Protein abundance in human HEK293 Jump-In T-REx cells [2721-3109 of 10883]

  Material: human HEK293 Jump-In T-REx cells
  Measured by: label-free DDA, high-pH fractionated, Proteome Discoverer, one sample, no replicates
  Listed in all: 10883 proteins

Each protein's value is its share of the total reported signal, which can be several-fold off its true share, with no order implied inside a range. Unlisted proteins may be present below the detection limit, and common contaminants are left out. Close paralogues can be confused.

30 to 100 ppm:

| symbol | protein |
| --- | --- |
| AARSD1 | Alanyl-tRNA editing protein Aarsd1 |
| ACAA1 | 3-ketoacyl-CoA thiolase, peroxisomal |
| AFG2B | ATPase family gene 2 protein homolog B |
| AIDA | Axin interactor, dorsalization-associated protein |
| AIFM2 | Ferroptosis suppressor protein 1 |
| AKT3 | RAC-gamma serine/threonine-protein kinase |
| ALDH16A1 | Aldehyde dehydrogenase family 16 member A1 |
| ANKMY2 | Ankyrin repeat and MYND domain-containing protein 2 |
| ANKRD28 | Serine/threonine-protein phosphatase 6 regulatory ankyrin repeat subunit A |
| ANKRD52 | Serine/threonine-protein phosphatase 6 regulatory ankyrin repeat subunit C |
| ANKS1A | Ankyrin repeat and SAM domain-containing protein 1A |
| APP | Amyloid-beta precursor protein |
| ARF4 | ADP-ribosylation factor 4 |
| ARF5 | ADP-ribosylation factor 5 |
| ARFGAP3 | ADP-ribosylation factor GTPase-activating protein 3 |
| ARHGAP35 | Rho GTPase-activating protein 35 |
| ARID3B | AT-rich interactive domain-containing protein 3B |
| ARIH2 | E3 ubiquitin-protein ligase ARIH2 |
| ARPIN | Arpin |
| ASAH1 | Acid ceramidase |
| ASAP1 | Arf-GAP with SH3 domain, ANK repeat and PH domain-containing protein 1 |
| ATF7IP | Activating transcription factor 7-interacting protein 1 |
| ATG16L1 | Autophagy-related protein 16-1 |
| ATG7 | Ubiquitin-like modifier-activating enzyme ATG7 |
| ATL2 | Atlastin-2 |
| ATL3 | Atlastin-3 |
| BAG5 | BAG family molecular chaperone regulator 5 |
| BAK1 | Bcl-2 homologous antagonist/killer |
| BAZ2A | Bromodomain adjacent to zinc finger domain protein 2A |
| BCAM | Basal cell adhesion molecule |
| BCAT1 | Branched-chain-amino-acid aminotransferase, cytosolic |
| BCKDK | Branched-chain alpha-ketoacid dehydrogenase kinase |
| BCR | Breakpoint cluster region protein |
| BCS1L | Mitochondrial chaperone BCS1 |
| BRD1 | Bromodomain-containing protein 1 |
| BUD31 | Protein BUD31 homolog |
| CALCOCO2 | Calcium-binding and coiled-coil domain-containing protein 2 |
| CAMK2D | Calcium/calmodulin-dependent protein kinase type II subunit delta |
| CAPN7 | Calpain-7 |
| CAV1 | Caveolin-1 |
| CBX1 | Chromobox protein homolog 1 |
| CCDC137 | Coiled-coil domain-containing protein 137 |
| CCDC50 | Coiled-coil domain-containing protein 50 |
| CCDC51 | Mitochondrial potassium channel |
| CCDC91 | Coiled-coil domain-containing protein 91 |
| CCDC93 | Coiled-coil domain-containing protein 93 |
| CCDC97 | Coiled-coil domain-containing protein 97 |
| CD276 | CD276 antigen |
| CD47 | Leukocyte surface antigen CD47 |
| CDCA8 | Borealin |
| CDK5RAP2 | CDK5 regulatory subunit-associated protein 2 |
| CDK5RAP3 | CDK5 regulatory subunit-associated protein 3 |
| CDKAL1 | Threonylcarbamoyladenosine tRNA methylthiotransferase |
| CDKN2AIP | CDKN2A-interacting protein |
| CEMIP2 | Cell surface hyaluronidase CEMIP2 |
| CENPE | Centromere-associated protein E |
| CEP170B | Centrosomal protein of 170 kDa protein B |
| CEP290 | Centrosomal protein of 290 kDa |
| CEP55 | Centrosomal protein of 55 kDa |
| CEP85 | Centrosomal protein of 85 kDa |
| CERT1 | Ceramide transfer protein |
| CGN | Cingulin |
| CHAC2 | Glutathione-specific gamma-glutamylcyclotransferase 2 |
| CHCHD2 | Coiled-coil-helix-coiled-coil-helix domain-containing protein 2 |
| CHEK2 | Serine/threonine-protein kinase Chk2 |
| CHMP2B | Charged multivesicular body protein 2b |
| CHMP7 | Charged multivesicular body protein 7 |
| CHP1 | Calcineurin B homologous protein 1 |
| CIRBP | Cold-inducible RNA-binding protein |
| CLEC16A | Protein CLEC16A |
| CLPTM1L | Lipid scramblase CLPTM1L |
| CNBP | CCHC-type zinc finger nucleic acid binding protein |
| CNOT2 | CCR4-NOT transcription complex subunit 2 |
| CNOT3 | CCR4-NOT transcription complex subunit 3 |
| CNOT9 | CCR4-NOT transcription complex subunit 9 |
| COG4 | Conserved oligomeric Golgi complex subunit 4 |
| COMMD3 | COMM domain-containing protein 3 |
| COQ8B | Atypical kinase COQ8B, mitochondrial |
| COTL1 | Coactosin-like protein |
| COX7A2L | Cytochrome c oxidase subunit 7A2-like, mitochondrial |
| CPSF4 | Cleavage and polyadenylation specificity factor subunit 4 |
| CROT | Peroxisomal carnitine O-octanoyltransferase |
| CTNNAL1 | Alpha-catulin |
| CUL4A | Cullin-4A |
| CWC22 | Pre-mRNA-splicing factor CWC22 homolog |
| CWC27 | Spliceosome-associated protein CWC27 homolog |
| DBR1 | Lariat debranching enzyme |
| DCAF1 | DDB1- and CUL4-associated factor 1 |
| DCP1A | mRNA-decapping enzyme 1A |
| DCUN1D1 | DCN1-like protein 1 |
| DDX31 | ATP-dependent DNA helicase DDX31 |
| DENND4C | DENN domain-containing protein 4C |
| DIAPH2 | Protein diaphanous homolog 2 |
| DMAP1 | DNA methyltransferase 1-associated protein 1 |
| DMD | Dystrophin |
| DNAJC11 | DnaJ homolog subfamily C member 11 |
| DOCK1 | Dedicator of cytokinesis protein 1 |
| DOCK11 | Dedicator of cytokinesis protein 11 |
| DOHH | Deoxyhypusine hydroxylase |
| EEPD1 | Endonuclease/exonuclease/phosphatase family domain-containing protein 1 |
| EHHADH | Peroxisomal bifunctional enzyme |
| ELMO2 | Engulfment and cell motility protein 2 |
| ELP2 | Elongator complex protein 2 |
| EMC3 | ER membrane protein complex subunit 3 |
| EMC8 | ER membrane protein complex subunit 8 |
| EMG1 | Ribosomal RNA small subunit methyltransferase NEP1 |
| EML1 | Echinoderm microtubule-associated protein-like 1 |
| ENO2 | Gamma-enolase |
| ERBB2 | Receptor tyrosine-protein kinase erbB-2 |
| ERGIC1 | Endoplasmic reticulum-Golgi intermediate compartment protein 1 |
| ERGIC3 | Endoplasmic reticulum-Golgi intermediate compartment protein 3 |
| ERLIN1 | Erlin-1 |
| EXOSC1 | Exosome complex component CSL4 |
| EXOSC5 | Exosome complex component RRP46 |
| FAIM | Fas apoptotic inhibitory molecule 1 |
| FAM91A1 | Protein FAM91A1 |
| FASTKD5 | FAST kinase domain-containing protein 5, mitochondrial |
| FHL2 | Four and a half LIM domains protein 2 |
| FLNC | Filamin-C |
| FNBP1 | Formin-binding protein 1 |
| FRG1 | Protein FRG1 |
| FTH1 | Ferritin heavy chain |
| FTO | Alpha-ketoglutarate-dependent dioxygenase FTO |
| GADD45GIP1 | Large ribosomal subunit protein mL64 |
| GBA1 | Lysosomal acid glucosylceramidase |
| GCDH | Glutaryl-CoA dehydrogenase, mitochondrial |
| GINS4 | DNA replication complex GINS protein SLD5 |
| GLB1 | Beta-galactosidase |
| GMNN | Geminin |
| GMPPA | Mannose-1-phosphate guanylyltransferase regulatory subunit alpha |
| GNAI1 | Guanine nucleotide-binding protein G(i) subunit alpha-1 |
| GOLGA5 | Golgin subfamily A member 5 |
| GPATCH4 | G patch domain-containing protein 4 |
| GSK3A | Glycogen synthase kinase-3 alpha |
| HARS2 | Histidine--tRNA ligase, mitochondrial |
| HAUS4 | HAUS augmin-like complex subunit 4 |
| HAUS5 | HAUS augmin-like complex subunit 5 |
| HCCS | Holocytochrome c-type synthase |
| HEBP1 | Heme-binding protein 1 |
| HERC5 | E3 ISG15--protein ligase HERC5 |
| HS1BP3 | HCLS1-binding protein 3 |
| HS2ST1 | Heparan sulfate 2-O-sulfotransferase 1 |
| IBA57 | Iron-sulfur cluster assembly factor IBA57, mitochondrial |
| IMP3 | U3 small nucleolar ribonucleoprotein protein IMP3 |
| IMPA1 | Inositol monophosphatase 1 |
| INTS11 | Integrator complex subunit 11 |
| INTS14 | Integrator complex subunit 14 |
| IPO11 | Importin-11 |
| IRAK1 | Interleukin-1 receptor-associated kinase 1 |
| ISG20L2 | Interferon-stimulated 20 kDa exonuclease-like 2 |
| ITGA2 | Integrin alpha-2 |
| ITPRID2 | Protein ITPRID2 |
| ITSN1 | Intersectin-1 |
| JAK1 | Tyrosine-protein kinase JAK1 |
| KATNB1 | Katanin p80 WD40 repeat-containing subunit B1 |
| KDM5C | Lysine-specific demethylase 5C |
| KEAP1 | Kelch-like ECH-associated protein 1 |
| KIAA1217 | Sickle tail protein homolog |
| KIF13B | Kinesin-like protein KIF13B |
| KIF1C | Kinesin-like protein KIF1C |
| KMT2D | Histone-lysine N-methyltransferase 2D |
| KNOP1 | Lysine-rich nucleolar protein 1 |
| KPNA3 | Importin subunit alpha-4 |
| KPNA4 | Importin subunit alpha-3 |
| LACTB2 | Endoribonuclease LACTB2 |
| LAMTOR1 | Ragulator complex protein LAMTOR1 |
| LIN7C | Protein lin-7 homolog C |
| LIPA | Lysosomal acid lipase/cholesteryl ester hydrolase |
| LNPK | Endoplasmic reticulum junction formation protein lunapark |
| LRRC41 | Leucine-rich repeat-containing protein 41 |
| LSM2 | U6 snRNA-associated Sm-like protein LSm2 |
| LSR | Lipolysis-stimulated lipoprotein receptor |
| LUC7L | Putative RNA-binding protein Luc7-like 1 |
| MAP3K20 | Mitogen-activated protein kinase kinase kinase 20 |
| MAP3K7 | Mitogen-activated protein kinase kinase kinase 7 |
| MAP4K5 | Mitogen-activated protein kinase kinase kinase kinase 5 |
| MED12 | Mediator of RNA polymerase II transcription subunit 12 |
| MED15 | Mediator of RNA polymerase II transcription subunit 15 |
| METTL13 | eEF1A lysine and N-terminal methyltransferase |
| MFAP1 | Microfibrillar-associated protein 1 |
| MGAT2 | Alpha-1,6-mannosyl-glycoprotein 2-beta-N-acetylglucosaminyltransferase |
| MGMT | Methylated-DNA--protein-cysteine methyltransferase |
| MLH1 | DNA mismatch repair protein Mlh1 |
| MMS22L | Protein MMS22-like |
| MMTAG2 | Multiple myeloma tumor-associated protein 2 |
| MORC3 | MORC family CW-type zinc finger protein 3 |
| MPP1 | 55 kDa erythrocyte membrane protein |
| MRPL23 | Large ribosomal subunit protein uL23m |
| MRPL43 | Large ribosomal subunit protein mL43 |
| MRPL44 | Large ribosomal subunit protein mL44 |
| MRPL45 | Large ribosomal subunit protein mL45 |
| MRPL46 | Large ribosomal subunit protein mL46 |
| MRPL58 | Large ribosomal subunit protein mL62 |
| MRPS25 | Small ribosomal subunit protein mS25 |
| MRPS30 | Large ribosomal subunit protein mL65 |
| MTCH1 | Mitochondrial carrier homolog 1 |
| MTHFS | 5-formyltetrahydrofolate cyclo-ligase |
| MTIF2 | Translation initiation factor IF-2, mitochondrial |
| MTMR1 | Phosphatidylinositol-3-phosphate phosphatase MTMR1 |
| MTUS1 | Microtubule-associated tumor suppressor 1 |
| MVK | Mevalonate kinase |
| MYO1E | Unconventional myosin-Ie |
| MYO9B | Unconventional myosin-IXb |
| NAA16 | N-alpha-acetyltransferase 16, NatA auxiliary subunit |
| NACC1 | Nucleus accumbens-associated protein 1 |
| NCBP3 | Nuclear cap-binding protein subunit 3 |
| NDUFA5 | NADH dehydrogenase [ubiquinone] 1 alpha subcomplex subunit 5 |
| NDUFS5 | NADH dehydrogenase [ubiquinone] iron-sulfur protein 5 |
| NDUFV2 | NADH dehydrogenase [ubiquinone] flavoprotein 2, mitochondrial |
| NECAP2 | Adaptin ear-binding coat-associated protein 2 |
| NEFL | Neurofilament light polypeptide |
| NFX1 | Transcriptional repressor NF-X1 |
| NGDN | Neuroguidin |
| NHSL3 | NHS-like protein 3 |
| NMD3 | 60S ribosomal export protein NMD3 |
| NPC1 | NPC intracellular cholesterol transporter 1 |
| NPM3 | Nucleoplasmin-3 |
| NPTN | Neuroplastin |
| NRBP1 | Nuclear receptor-binding protein |
| NSD1 | Histone-lysine N-methyltransferase, H3 lysine-36 specific |
| NSD2 | Histone-lysine N-methyltransferase NSD2 |
| NT5C3A | Cytosolic 5'-nucleotidase 3A |
| NUBP1 | Cytosolic Fe-S cluster assembly factor NUBP1 |
| NUMB | Protein numb homolog |
| NUSAP1 | Nucleolar and spindle-associated protein 1 |
| OBSL1 | Obscurin-like protein 1 |
| OSBPL11 | Oxysterol-binding protein-related protein 11 |
| OSBPL8 | Oxysterol-binding protein-related protein 8 |
| OSBPL9 | Oxysterol-binding protein-related protein 9 |
| PARN | Poly(A)-specific ribonuclease PARN |
| PAWR | PRKC apoptosis WT1 regulator protein |
| PBDC1 | Protein PBDC1 |
| PCBD1 | Pterin-4-alpha-carbinolamine dehydratase |
| PCYT2 | Ethanolamine-phosphate cytidylyltransferase |
| PDE4DIP | Myomegalin |
| PDIA5 | Protein disulfide-isomerase A5 |
| PDXP | Chronophin |
| PEX5 | Peroxisomal targeting signal 1 receptor |
| PFKFB4 | 6-phosphofructo-2-kinase/fructose-2,6-bisphosphatase 4 |
| PHAF1 | Phagosome assembly factor 1 |
| PHF2 | Lysine-specific demethylase PHF2 |
| PHF8 | Histone lysine demethylase PHF8 |
| PI4K2A | Phosphatidylinositol 4-kinase type 2-alpha |
| PICALM | Phosphatidylinositol-binding clathrin assembly protein |
| PIK3AP1 | Phosphoinositide 3-kinase adapter protein 1 |
| PITPNA | Phosphatidylinositol transfer protein alpha isoform |
| PKP4 | Plakophilin-4 |
| PLOD2 | Procollagen-lysine,2-oxoglutarate 5-dioxygenase 2 |
| POLD2 | DNA polymerase delta subunit 2 |
| POLR1G | DNA-directed RNA polymerase I subunit RPA34 |
| POLR2H | DNA-directed RNA polymerases I, II, and III subunit RPABC3 |
| POLR3B | DNA-directed RNA polymerase III subunit RPC2 |
| PPIH | Peptidyl-prolyl cis-trans isomerase H |
| PPIP5K2 | Inositol hexakisphosphate and diphosphoinositol-pentakisphosphate kinase 2 |
| PPM1B | Protein phosphatase 1B |
| PPP1R2 | Protein phosphatase inhibitor 2 |
| PPP1R21 | Protein phosphatase 1 regulatory subunit 21 |
| PPP1R9B | Neurabin-2 |
| PPP2CA | Serine/threonine-protein phosphatase 2A catalytic subunit alpha isoform |
| PPP4R1 | Serine/threonine-protein phosphatase 4 regulatory subunit 1 |
| PPP4R2 | Serine/threonine-protein phosphatase 4 regulatory subunit 2 |
| PRAF2 | PRA1 family protein 2 |
| PRCC | Proline-rich protein PRCC |
| PREPL | Prolyl endopeptidase-like |
| PRPF38A | Pre-mRNA-splicing factor 38A |
| PRPF38B | Pre-mRNA-splicing factor 38B |
| PRPSAP1 | Phosphoribosyl pyrophosphate synthase-associated protein 1 |
| PSMG3 | Proteasome assembly chaperone 3 |
| PTGES2 | Prostaglandin E synthase 2 |
| PTPN12 | Tyrosine-protein phosphatase non-receptor type 12 |
| PTRH2 | Peptidyl-tRNA hydrolase 2, mitochondrial |
| PXN | Paxillin |
| PYM1 | Partner of Y14 and mago |
| QTRT1 | Queuine tRNA-ribosyltransferase catalytic subunit 1 |
| RAB35 | Ras-related protein Rab-35 |
| RAB4A | Ras-related protein Rab-4A |
| RAB6A | Ras-related protein Rab-6A |
| RABEPK | Rab9 effector protein with kelch motifs |
| RAI1 | Retinoic acid-induced protein 1 |
| RALA | Ras-related protein Ral-A |
| RAP1A | Ras-related protein Rap-1A |
| RBBP9 | Serine hydrolase RBBP9 |
| RBFOX2 | RNA binding protein fox-1 homolog 2 |
| RBM33 | RNA-binding protein 33 |
| RBM8A | RNA-binding protein 8A |
| RCL1 | RNA 3'-terminal phosphate cyclase-like protein |
| REPIN1 | DNA-binding protein REPIN1 |
| RETSAT | All-trans-retinol 13,14-reductase |
| RFTN1 | Raftlin |
| RLIG1 | RNA ligase 1 |
| RNASEH2B | Ribonuclease H2 subunit B |
| RNF123 | E3 ubiquitin-protein ligase RNF123 |
| RPL39 | Large ribosomal subunit protein eL39 |
| RPS19BP1 | Active regulator of SIRT1 |
| RPTOR | Regulatory-associated protein of mTOR |
| RRP7A | Ribosomal RNA-processing protein 7 homolog A |
| RTN3 | Reticulon-3 |
| S100A10 | Protein S100-A10 |
| S100A13 | Protein S100-A13 |
| SAR1B | Small COPII coat GTPase SAR1B |
| SARM1 | NAD(+) hydrolase SARM1 |
| SBNO1 | Protein strawberry notch homolog 1 |
| SCD | Stearoyl-CoA desaturase |
| SEC24B | Protein transport protein Sec24B |
| SEC62 | Translocation protein SEC62 |
| SELENOO | Protein adenylyltransferase SelO, mitochondrial |
| SEPTIN10 | Septin-10 |
| SEPTIN6 | Septin-6 |
| SFXN3 | Sideroflexin-3 |
| SHPK | Sedoheptulokinase |
| SIGMAR1 | Sigma non-opioid intracellular receptor 1 |
| SIRT1 | NAD-dependent protein deacetylase sirtuin-1 |
| SLC27A2 | Long-chain fatty acid transport protein 2 |
| SLC4A2 | Anion exchange protein 2 |
| SMC6 | Structural maintenance of chromosomes protein 6 |
| SMN1 | Survival motor neuron protein |
| SNAP23 | Synaptosomal-associated protein 23 |
| SNRPC | U1 small nuclear ribonucleoprotein C |
| SNX4 | Sorting nexin-4 |
| SPAG1 | Sperm-associated antigen 1 |
| SPCS3 | Signal peptidase complex subunit 3 |
| SRCAP | Helicase SRCAP |
| SRFBP1 | Serum response factor-binding protein 1 |
| SRGAP2 | SLIT-ROBO Rho GTPase-activating protein 2 |
| SRPK2 | SRSF protein kinase 2 |
| SRSF10 | Serine/arginine-rich splicing factor 10 |
| SRSF4 | Serine/arginine-rich splicing factor 4 |
| STOM | Stomatin |
| STRN4 | Striatin-4 |
| STX12 | Syntaxin-12 |
| SUMF2 | Inactive C-alpha-formylglycine-generating enzyme 2 |
| SUN1 | SUN domain-containing protein 1 |
| SYK | Tyrosine-protein kinase SYK |
| SYNJ1 | Synaptojanin-1 |
| SYNJ2BP | Synaptojanin-2-binding protein |
| SYPL1 | Synaptophysin-like protein 1 |
| TACC1 | Transforming acidic coiled-coil-containing protein 1 |
| TBCC | Tubulin-specific chaperone C |
| TBL1XR1 | F-box-like/WD repeat-containing protein TBL1XR1 |
| TDRD3 | Tudor domain-containing protein 3 |
| TERF2IP | Telomeric repeat-binding factor 2-interacting protein 1 |
| THADA | tRNA (32-2'-O)-methyltransferase regulator THADA |
| THOC6 | THO complex subunit 6 |
| THUMPD3 | tRNA (guanine(6)-N(2))-methyltransferase THUMP3 |
| TIMELESS | Protein timeless homolog |
| TIMMDC1 | Complex I assembly factor TIMMDC1, mitochondrial |
| TM9SF4 | Transmembrane 9 superfamily member 4 |
| TMEM209 | Transmembrane protein 209 |
| TMEM33 | Transmembrane protein 33 |
| TMX3 | Protein disulfide-isomerase TMX3 |
| TOE1 | Target of EGR1 protein 1 |
| TOMM20 | Mitochondrial import receptor subunit TOM20 homolog |
| TONSL | Tonsoku-like protein |
| TPM1 | Tropomyosin alpha-1 chain |
| TRAFD1 | TRAF-type zinc finger domain-containing protein 1 |
| TRIM32 | E3 ubiquitin-protein ligase TRIM32 |
| TRIR | Telomerase RNA component interacting RNase |
| TRNT1 | CCA tRNA nucleotidyltransferase 1, mitochondrial |
| TTC28 | Tetratricopeptide repeat protein 28 |
| TUT4 | Terminal uridylyltransferase 4 |
| TXNDC9 | Thioredoxin domain-containing protein 9 |
| UBE2H | Ubiquitin-conjugating enzyme E2 H |
| UBE2S | Ubiquitin-conjugating enzyme E2 S |
| UBQLN4 | Ubiquilin-4 |
| UBXN1 | UBX domain-containing protein 1 |
| UBXN6 | UBX domain-containing protein 6 |
| UIMC1 | BRCA1-A complex subunit RAP80 |
| UNC119B | Protein unc-119 homolog B |
| UNG | Uracil-DNA glycosylase |
| UQCRH | Cytochrome b-c1 complex subunit 6, mitochondrial |
| USP36 | Ubiquitin carboxyl-terminal hydrolase 36 |
| UTP3 | Something about silencing protein 10 |
| VAMP8 | Vesicle-associated membrane protein 8 |
| VPS18 | Vacuolar protein sorting-associated protein 18 homolog |
| VPS25 | Vacuolar protein-sorting-associated protein 25 |
| VPS35L | VPS35 endosomal protein-sorting factor-like |
| VPS52 | Vacuolar protein sorting-associated protein 52 homolog |
| VPS53 | Vacuolar protein sorting-associated protein 53 homolog |
| WASHC2A | WASH complex subunit 2A |
| WASHC4 | WASH complex subunit 4 |
| WDR4 | tRNA (guanine-N(7)-)-methyltransferase non-catalytic subunit WDR4 |
| WDR48 | WD repeat-containing protein 48 |
| WDR74 | WD repeat-containing protein 74 |
| WDR81 | WD repeat-containing protein 81 |
| WRAP53 | Telomerase Cajal body protein 1 |
| XIAP | E3 ubiquitin-protein ligase XIAP |
| XPO6 | Exportin-6 |
| ZC3H18 | Zinc finger CCCH domain-containing protein 18 |
| ZMYM3 | Zinc finger MYM-type protein 3 |